## Bordetella pertussis Probable acyl-CoA dehydrogenase (BP0625)

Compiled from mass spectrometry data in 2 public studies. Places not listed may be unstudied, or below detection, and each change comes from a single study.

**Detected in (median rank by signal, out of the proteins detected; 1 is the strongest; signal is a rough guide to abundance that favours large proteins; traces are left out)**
- cultured cells	rank 1100 of 2300 (1 study)

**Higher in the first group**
- iron-depleted vs iron-replete medium, hfq mutant, in Bordetella pertussis Tohama I cultured in Steiner-Scholte medium: quantified only in hfq mutant iron-depleted (n=4)
- 50 mM MgSO4 modulating conditions vs non-modulating conditions, in wild type, in Bordetella pertussis Tohama I cells grown in Stainer-Scholte medium: 7.3x (n=5)

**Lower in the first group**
- hfq deletion vs wild type, both in iron-replete medium, in Bordetella pertussis Tohama I cultured in Steiner-Scholte medium: quantified only in WT iron-replete (n=4)